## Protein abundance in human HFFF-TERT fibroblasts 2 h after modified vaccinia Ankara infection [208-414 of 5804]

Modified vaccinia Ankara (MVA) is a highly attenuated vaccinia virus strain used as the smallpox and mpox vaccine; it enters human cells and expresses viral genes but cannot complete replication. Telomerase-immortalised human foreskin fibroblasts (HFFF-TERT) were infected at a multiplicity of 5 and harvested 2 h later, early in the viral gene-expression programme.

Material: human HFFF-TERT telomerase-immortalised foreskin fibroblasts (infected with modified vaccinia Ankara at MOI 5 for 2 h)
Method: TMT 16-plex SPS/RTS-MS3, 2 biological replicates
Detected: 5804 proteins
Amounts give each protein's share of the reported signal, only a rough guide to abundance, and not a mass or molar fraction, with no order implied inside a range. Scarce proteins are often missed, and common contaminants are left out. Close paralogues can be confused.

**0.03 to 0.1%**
ABCE1; ACADVL; ACAM3000_MVA_176 from Vaccinia virus; ACTR2; ACTR3; ADH5; AHCY; AKR1A1; ANXA2; AP2A1; AP2M1; AP3B1; ARF1; ARPC2; ASPH; ATP1A1; BZW1; CAD; CAPN2; CAPRIN1; CAST; CAVIN1; CNN2; CNN3; COL6A1; COL6A2; COPB2; CSDE1.
CSRP1; CTNNA1; CTTN; CUL4B; DDX39B; DDX3X; DIAPH1; DYNC1LI1; ECPAS; EEF1B2; EEF1D; EFTUD2; EIF3D; EIF3L; EIF4A1; EIF4A2; EIF5B; ETF1; EZR; FARSB; FERMT2; FH; FKBP4; FLII; G3BP1; GART; GDI1; GLOD4.
GLRX3; GLUD1; GOLGB1; GOT2; GPI; GSPT1; GSTO1; GSTP1; GTF2I; H1-3; H1-5; H3C1; HADHB; HEXB; HNRNPA2B1; HNRNPA3; HNRNPC; HNRNPDL; HNRNPUL2; HSPB1; HSPE1; HYOU1; IARS1; IDH1; IDH2; IGF2BP3; ILK; IMMT.
IMPDH2; KHSRP; KIF5B; LARS1; LGALS3; LIMA1; LMNB1; LMNB2; LRP1; LRRC59; MAP1A; MARCKS; MCM3; MCM5; MCM6; MDH1; MKI67; MME; MVA021 from Vaccinia virus; MVA050 from Vaccinia virus; MVA064 from Vaccinia virus; MVA077L from Vaccinia virus; MVA083 from Vaccinia virus; MVA095 from Vaccinia virus; MVA115 from Vaccinia virus; MYBBP1A; MYLK; MYO1B.
MYO1C; NAA15; NASP; NONO; NPEPPS; NSF; NT5E; NUDC; OLA1; OPG113 from Vaccinia virus; OPG174 from Vaccinia virus; P4HA1; PABPC1; PCNA; PDIA6; PDLIM7; PGAM1; PGM1; PHB1; PLIN3; PPIB; PPP2R1A; PRDX2; PRDX5; PRDX6; PRMT1; PSMA1; PSMA4.
PSMA6; PSMC1; PSMC2; PSMC3; PSMC5; PSMD11; PSMD13; PSMD2; RAB7A; RAN; RANGAP1; RECQL; ROCK2; RPL10A; RPL14; RPL17; RPL23; RPL23A; RPL32; RPL5; RPL6; RPL9; RPS10; RPS12; RPS19; RPS4X; RPSA; RTCB.
RUVBL1; S100A11; SEC31A; SEPTIN11; SEPTIN2; SF3A1; SF3B1; SF3B2; SF3B3; SFPQ; SLC25A24; SLC25A4; SLC25A5; SMC1A; SMC2; SMC4; SRPRA; SUPT16H; SYNCRIP; THBS1; TLN2; TMX3; TOP1; TOP2B; TPM1; TPR; TPT1; TUBB6.
TUFM; UACA; UBA2; UBE2N; UBR4; UGGT1; UGP2; UPF1; VDAC2; YWHAG; YWHAZ.